JEQ12_002367 (Uncharacterized protein), Ovis aries

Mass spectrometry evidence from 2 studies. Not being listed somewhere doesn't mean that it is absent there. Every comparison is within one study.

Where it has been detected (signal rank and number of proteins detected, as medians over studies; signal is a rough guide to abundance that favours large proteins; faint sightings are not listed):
  liver  #3300 of 4800 (1 study)

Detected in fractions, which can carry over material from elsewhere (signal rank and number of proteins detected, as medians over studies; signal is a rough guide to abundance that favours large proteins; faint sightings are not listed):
  amniotic epithelial cells, culture medium  #170 of 2400 (1 study)
  amniotic epithelial cells, microvesicle-depleted culture medium  #280 of 2100 (1 study)